Cer 39:1;O2

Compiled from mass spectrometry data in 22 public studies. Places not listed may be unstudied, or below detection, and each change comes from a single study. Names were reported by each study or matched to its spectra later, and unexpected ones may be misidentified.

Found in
- blood plasma (Homo sapiens) [5 studies]
- heart (Mus musculus) [3 studies]
- blood serum (Homo sapiens) [2 studies]
- duodenum (Canis lupus familiaris) [1 study]
- ileum (Canis lupus familiaris) [1 study]
- colon (Canis lupus familiaris) [1 study]
- rectum (Canis lupus familiaris) [1 study]
- skeletal muscle (Danio rerio) [1 study]
- MDA-MB-468 cells (Homo sapiens) [1 study]
- kidney (Homo sapiens) [1 study]
- subcutaneous adipose tissue (Homo sapiens) [1 study]
- visceral adipose tissue (Homo sapiens) [1 study]
- jejunum lumen (Homo sapiens) [1 study]
- liver (Homo sapiens) [1 study]
- umbilical cord blood plasma (Homo sapiens) [1 study]
- cord blood plasma (Homo sapiens) [1 study]
- aortic valve (Homo sapiens) [1 study]
- juvenile whole animal (Metacarcinus magister) [1 study]
- gastric antrum (Mus musculus) [1 study]
- gastric corpus (Mus musculus) [1 study]
- lung airways (Mus musculus) [1 study]
- cerebral cortex (Mus musculus) [1 study]
- leaf (Ocimum basilicum) [1 study]

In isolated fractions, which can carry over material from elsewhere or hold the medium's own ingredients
- gastric antrum, isolated glands (Mus musculus) [1 study]
- gastric corpus, isolated glands (Mus musculus) [1 study]

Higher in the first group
- tricuspid aortic valve tissue from female patients with fibro-calcific aortic valve disease; fibrotic vs mildly diseased section: 4.5x (n=6)
- tricuspid aortic valve tissue from female patients with fibro-calcific aortic valve disease; calcific vs mildly diseased section: 6.1x (n=6)
- tricuspid aortic valve tissue from male patients with fibro-calcific aortic valve disease; calcific vs mildly diseased section: 2.9x (n=8)
- bicuspid aortic valve tissue from female patients with fibro-calcific aortic valve disease; calcific vs mildly diseased section: 6.1x (n=4)
- bicuspid aortic valve tissue from male patients with fibro-calcific aortic valve disease; calcific vs mildly diseased section: 3.6x (n=4)
- human MDA-MB-468 breast cancer cells; 370 µM homocysteine for 8 h vs 100 µM methionine at 0 h: 2.2x (n=3)
- human MDA-MB-468 breast cancer cells; 370 µM homocysteine for 24 h vs 100 µM methionine at 0 h: 1.7x (n=4)
- human MDA-MB-468 breast cancer cells; 370 µM homocysteine for 48 h vs 100 µM methionine at 0 h: 1.5x (n=4)

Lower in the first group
- hearts of adult male C57BL/6J mice; transverse aortic constriction vs sham, in Pla2g6 wild-type mice: 1.6x (n=4)

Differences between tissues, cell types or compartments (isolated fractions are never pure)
- Homo sapiens; cord blood vs first trimester maternal plasma: 2.4x lower (n=44)
- Homo sapiens; visceral vs subcutaneous adipose tissue, obese: 1.8x higher (n=6)